## Schizosaccharomyces pombe rhb1, GTP-binding protein rhb1

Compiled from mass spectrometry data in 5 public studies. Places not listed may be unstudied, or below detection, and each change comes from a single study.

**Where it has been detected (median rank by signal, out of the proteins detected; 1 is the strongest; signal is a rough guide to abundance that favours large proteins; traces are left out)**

- cultured cells — #1000 of 2400 (3 studies, 1000 to 1200)

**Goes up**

- thiamine (4 h, slp1 repression) vs 0 h [fission yeast p41-nmt1:slp1 cells grown in EMM]: 1.8× (n=4)
- thiamine (5 h, slp1 repression) vs 0 h [fission yeast p41-nmt1:slp1 cells grown in EMM]: 2.1× (n=4)
- thiamine (6 h, slp1 repression) vs 0 h [fission yeast p41-nmt1:slp1 cells grown in EMM]: 2.5× (n=4)
- phosphate-free medium for 8 h vs before starvation [Schizosaccharomyces pombe whole-cell lysates]: 1.5×
- phosphate-free medium for 12 h vs before starvation [Schizosaccharomyces pombe whole-cell lysates]: 1.5×
- phosphate-free medium for 24 h vs before starvation [Schizosaccharomyces pombe whole-cell lysates]: 1.4×
- phosphate starvation for 12 h vs phosphate-replete medium [culture medium of Schizosaccharomyces pombe cells grown in defined synthetic medium for 12 h]: 1.8× (n=3)